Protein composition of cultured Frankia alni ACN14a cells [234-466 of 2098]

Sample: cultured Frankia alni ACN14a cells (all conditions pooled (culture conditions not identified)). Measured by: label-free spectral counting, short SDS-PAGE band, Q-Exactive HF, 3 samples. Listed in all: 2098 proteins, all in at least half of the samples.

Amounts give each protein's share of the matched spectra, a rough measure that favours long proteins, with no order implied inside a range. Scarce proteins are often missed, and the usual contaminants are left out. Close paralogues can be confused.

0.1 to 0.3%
FRAAL2362 (Acyl-CoA dehydrogenase, long-chain specific (LCAD)); FRAAL3947 (TfxG-like immunity protein against TfxA-like peptides); FRAAL4775 (SnoaL-like polyketide cyclase); FRAAL5442 (DUF1704 domain-containing protein); gcvP (Glycine dehydrogenase (decarboxylating)); iam (Isoamylase); ku (Non-homologous end joining protein Ku); lysS (Lysine--tRNA ligase); mfd (Transcription-repair-coupling factor); rpsH (Small ribosomal subunit protein uS8); treY (Maltooligosyl trehalose synthase ((1, 4)-alpha-D-glucan 1-alpha-D-glucosylmutase)).

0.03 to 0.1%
adoK (Adenosine kinase); argD (Acetylornithine aminotransferase); argE (Phosphoenolpyruvate carboxylase); argF (Ornithine carbamoyltransferase); argH (Argininosuccinate lyase); ask (Aspartokinase); aspC (Aminotransferase); bcp (thioredoxin-dependent peroxiredoxin); cad (Clavaldehyde dehydrogenase); cmk (Cytidylate kinase); deaD (RNA helicase); devB (6-phosphogluconolactonase); dnaJ (Chaperone protein DnaJ); dnaN (Beta sliding clamp); fabF (3-oxoacyl-[acyl-carrier-protein] synthase 1 (Beta-ketoacyl-ACP synthase 1) (KAS 1)); fdx (Ferredoxin); fklB (Peptidyl-prolyl cis-trans isomerase); FRAAL0066 (Broad-specificity linear acyl-CoA dehydrogenase FadE5); FRAAL0072 (Luciferase-like domain-containing protein); FRAAL0249 (site-specific DNA-methyltransferase (adenine-specific)); FRAAL0299 (Carboxylase); FRAAL0316 (Carveol dehydrogenase); FRAAL0356 (Dehydrogenase); FRAAL0364 (Uncharacterized protein); FRAAL0396 (Acyl-CoA hydratase); FRAAL0455 (Type I-E CRISPR-associated protein Cas7/Cse4/CasC); FRAAL0492 (Transcriptional accessory protein); FRAAL0499 (DUF3618 domain-containing protein); FRAAL0541 (Dehydrogenase/oxidoreductase); FRAAL0670 (Acyl-ACP desaturase).
FRAAL0697 (Carboxymethylenebutenolidase); FRAAL0792 (High-affinity branched chain amino acid ABC transporter, amino acid-binding protein); FRAAL0883 (3-oxacyl-ACP reductase); FRAAL0884 (Acyl-CoA hydratase); FRAAL0926 (Halogenase); FRAAL0936 (Transcriptional regulatory protein glnR); FRAAL0960 (Sugar transporter sugar binding protein); FRAAL1140 (Inosine-5'-monophosphate dehydrogenase); FRAAL1236 (Glycosyl transferase); FRAAL1241 (Uncharacterized protein); FRAAL1253 (Glycosyl transferase); FRAAL1401 (Deferrochelatase); FRAAL1402 (Lipoprotein); FRAAL1581 (ABC transporter ATP-binding protein); FRAAL1606 (Aminopeptidase N); FRAAL1619 (Pyridoxamine 5'-phosphate oxidase N-terminal domain-containing protein); FRAAL1640 (Acyl-CoA synthetase, long-chain fatty acid:CoA ligase); FRAAL1802 (Pyruvate dehydrogenase); FRAAL1810 (Oxygenase subunit protein); FRAAL1850 (Transcriptional regulatory protein); FRAAL1932 (AAA+ ATPase domain-containing protein); FRAAL1958 (Short-chain dehydrogenase/reductase SDR); FRAAL1983 (3-hydroxybutyryl-CoA dehydrogenase (Beta-hydroxybutyryl-CoA dehydrogenase) (BHBD)); FRAAL1996 (Lipid/polyisoprenoid-binding YceI-like domain-containing protein); FRAAL2120 (Band 7 domain-containing protein); FRAAL2138 (Probable transcriptional regulatory protein FRAAL2138); FRAAL2205 (Cell wall synthesis protein Wag31); FRAAL2220 (Uncharacterized protein); FRAAL2245 (NAD/mycothiol-dependent formaldehyde dehydrogenase (MD-FALDH)); FRAAL2322 (ATP/GTP-binding protein).
FRAAL2325 (3-(3-hydroxy-phenyl)propionate hydroxylase, FAD/NAD(P)-binding); FRAAL2341 (ATPase); FRAAL2428 (NADH dehydrogenase/NAD(P)H nitroreductase); FRAAL2449 (Dehydrogenase); FRAAL2487 (Oxidoreductase putative phenylacetaldehyde reductase and alcohol dehydrogenase domains); FRAAL2569 (Pentapeptide repeat-containing protein); FRAAL2702 (Protein-L-isoaspartate O-methyltransferase); FRAAL2801 (FAD-binding PCMH-type domain-containing protein); FRAAL2870 (Proteasome accessory factor PafA2); FRAAL3003 (Methyltransferase); FRAAL3042 (Short chain dehydrogenase/reductase); FRAAL3096 (Amidohydrolase-related domain-containing protein); FRAAL3126 (GntR-family transcriptional regulator); FRAAL3434 (Oxidoreductase); FRAAL3460 (Short chain dehydrogenase); FRAAL3552 (Aldehyde dehydrogenase); FRAAL3556 (Myo-inositol 2-dehydrogenase); FRAAL3560 (3-oxoacyl-[acyl-carrier protein] reductase); FRAAL3686 (Methylenetetrahydrofolate reductase); FRAAL3741 (N-acetyltransferase domain-containing protein); FRAAL3824 (Leucine-binding protein domain-containing protein); FRAAL3826 (Camphor 5-monooxygenase (P450cam)); FRAAL3848 (Thiolase, lipid-transfer protein); FRAAL3850 (Probable oxidoreductase); FRAAL3974 (3-hydroxyacyl-CoA dehydrogenase); FRAAL3976 (Acyl-CoA dehydrogenase); FRAAL4026 (Oxidoreductase, short-chain dehydrogenase/reductase); FRAAL4027 (Dihydrodipicolinate reductase N-terminal domain-containing protein); FRAAL4113 (Cytochrome P450); FRAAL4180 (VOC domain-containing protein).
FRAAL4427 (Short-chain oxidoreductase); FRAAL4438 (Sugar-phosphate dehydrogenase); FRAAL4477 (Tellurium resistance protein); FRAAL4503 (Type 1 encapsulin shell protein); FRAAL4541 (Transcriptional regulator); FRAAL4577 (OxPP cycle protein opcA); FRAAL4633 (Oxidoreductase short-chain type dehydrogenase/reductase); FRAAL4640 (L-alanine:N-amidino-3-keto-scyllo-inosamine aminotransferase); FRAAL4659 (Putative 4-hydroxy-4-methyl-2-oxoglutarate aldolase); FRAAL4660 (Glutathionylspermidine synthase pre-ATP-grasp-like domain-containing protein); FRAAL4661 (Branched-chain amino acid aminotransferase); FRAAL4662 (Uncharacterized protein); FRAAL4675 (Acyl-CoA transferases/carnitine dehydratase); FRAAL4779 (Oxidoreductase); FRAAL4829 (Zn-containing alcohol dehydrogenase); FRAAL4831 (Methyltransferase); FRAAL4947 (PBP domain-containing protein); FRAAL4992 (site-specific DNA-methyltransferase (adenine-specific)); FRAAL5011 (Short-chain dehydrogenase); FRAAL5015 (Methyltransferase); FRAAL5064 (Tellurium resistance protein); FRAAL5116 (Rubrerythrin (Rr)); FRAAL5232 (Integration host factor-like protein (Partial) putative coiled-coil domain); FRAAL5458 (S-adenosyl methyltransferase); FRAAL5602 (SnoaL-like domain-containing protein); FRAAL5606 (Tellurium resistance protein (Partial match)); FRAAL5631 (Leucine-binding protein domain-containing protein); FRAAL5668 ([acyl-carrier-protein] S-malonyltransferase); FRAAL5692 (ABC transporter ATP-binding protein); FRAAL5752 (Zinc protease).
FRAAL5860 (Uncharacterized protein); FRAAL5891 (GH26 domain-containing protein); FRAAL5901 (Maltokinase); FRAAL5983 (Zinc-containing alcohol dehydrogenase); FRAAL6022 (Aldehyde dehydrogenase); FRAAL6024 (Glutamate-1-semialdehyde aminotransferase (Aminomutase), PLP-dependent); FRAAL6032 (Hydrolase); FRAAL6042 (Zinc protease); FRAAL6066 (Transaminase); FRAAL6085 (Iron-sulfur cluster carrier protein); FRAAL6092 (Methyltransferase (O-methyltransferase)); FRAAL6214 (Magnesium chelatase); FRAAL6242 (Polysaccharide biosynthesis protein with aminopeptidase-like domain); FRAAL6253 (NDP-hexose 3-C-methyltransferase protein); FRAAL6296 (FHA domain-containing protein); FRAAL6329 (DNA 3'-5' helicase); FRAAL6414 (Circadian input-output histidine kinase CikA); FRAAL6555 (Adenylate cyclase); FRAAL6597 (Uncharacterized protein); FRAAL6598 (Peptidase); FRAAL6623 (Luciferase-like domain-containing protein); FRAAL6624 (Glutamine amidotransferase type-2 domain-containing protein); FRAAL6633 (Glycosyl transferase); FRAAL6652 (NAD-dependent epimerase/dehydratase domain-containing protein); FRAAL6729 (Amino acid ABC transporter amino acid-binding protein); FRAAL6867 (non-specific serine/threonine protein kinase); FRAAL6880 (R3H domain-containing protein); frr (Ribosome-recycling factor); ftsH (ATP-dependent zinc metalloprotease FtsH); ftsZ (Cell division protein FtsZ).
gatA (Glutamyl-tRNA(Gln) amidotransferase subunit A); glgB (1,4-alpha-glucan branching enzyme GlgB); gltB (Glutamate synthase, large subunit); gltX (Glutamate--tRNA ligase); glyA (Serine hydroxymethyltransferase); gmd (GDP-mannose 4,6-dehydratase); grpE (Protein GrpE); guaB (Inosine-5'-monophosphate dehydrogenase); hisA (1-(5-phosphoribosyl)-5-[(5-phosphoribosylamino)methylideneamino] imidazole-4-carboxamide isomerase); hisD (Histidinol dehydrogenase); hisG (ATP phosphoribosyltransferase); hisS (Histidine--tRNA ligase); hppA (K(+)-insensitive pyrophosphate-energized proton pump); hupB (DNA-binding protein HU-beta, NS1 (HU-1)); ilvI (Acetolactate synthase); itaE (L-allo-threonine aldolase, PLP-dependent); leuA (2-isopropylmalate synthase); leuB (Beta-Isopropylmalate dehydrogenase); malQ (4-alpha-glucanotransferase); manB (Phosphohexose mutases); mshC (L-cysteine:1D-myo-inositol 2-amino-2-deoxy-alpha-D-glucopyranoside ligase); mshD (Mycothiol acetyltransferase); msrA (Peptide methionine sulfoxide reductase MsrA); mutB (methylmalonyl-CoA mutase); nuoB (NADH-quinone oxidoreductase subunit B); nuoC (NADH-quinone oxidoreductase subunit C); nuoI (NADH-quinone oxidoreductase subunit I); nusA (Transcription termination/antitermination protein NusA); orn (Oligoribonuclease); otsB (Trehalose 6-phosphate phosphatase).
pepP (Xaa-Pro aminopeptidase); pfkA (ATP-dependent 6-phosphofructokinase); pheS (Phenylalanine--tRNA ligase alpha subunit); phoU (Phosphate-specific transport system accessory protein PhoU); ppa (Inorganic pyrophosphatase); pphA (Serine/threonine specific protein phosphatase); prfB (Peptide chain release factor 2); pstS (Phosphate-binding protein); purB (Adenylosuccinate lyase); purD (Phosphoribosylamine--glycine ligase); pyrC (Dihydroorotase); pyrH (Uridylate kinase); qcrC (Cytochrome bc1 complex cytochrome c subunit); recA (Protein RecA); ribF (Riboflavin biosynthesis protein); rplI (Large ribosomal subunit protein bL9); rplJ (Large ribosomal subunit protein uL10); rplK (Large ribosomal subunit protein uL11); rplM (Large ribosomal subunit protein uL13); rplN (Large ribosomal subunit protein uL14); rplP (Large ribosomal subunit protein uL16); rplV (Large ribosomal subunit protein uL22); rpmA (Large ribosomal subunit protein bL27); rpmE (Large ribosomal subunit protein bL31); rpmG (Large ribosomal subunit protein bL33); rpoD (RNA polymerase sigma factor SigA); rpsF (Small ribosomal subunit protein bS6); rpsO (Small ribosomal subunit protein uS15); rpsS (Small ribosomal subunit protein uS19); rpsT (Small ribosomal subunit protein bS20).
rshA (Anti-sigma factor (Partial match)); secD (Protein translocase subunit SecD); serC (Phosphoserine aminotransferase); serS (Serine--tRNA ligase); sufC (Transport protein associated with Fe-S cluster assembly ATP-binding component); terE (Tellurium resistance protein); thiC (Phosphomethylpyrimidine synthase); thrC (Threonine synthase); treZ (Malto-oligosyltrehalose trehalohydrolase); trxA (Thioredoxin); trxB (Thioredoxin reductase); typA (Large ribosomal subunit assembly factor BipA).